Title: Bacteroides thetaiotaomicron BT_1665, DUF4286 family protein

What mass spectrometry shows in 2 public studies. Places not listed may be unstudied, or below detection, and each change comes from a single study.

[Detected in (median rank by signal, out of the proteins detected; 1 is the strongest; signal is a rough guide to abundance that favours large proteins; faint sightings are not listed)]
  cultured cells  rank 970 of 2000 (1 study)
  cultured cells (Bacteroides thetaiotaomicron with Agathobacter rectalis)  rank 1100 of 2000 (1 study)

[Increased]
  rokA (glucokinase) deletion vs wild type [whole cells of Bacteroides thetaiotaomicron VPI-5482]: 1.5x (n=5)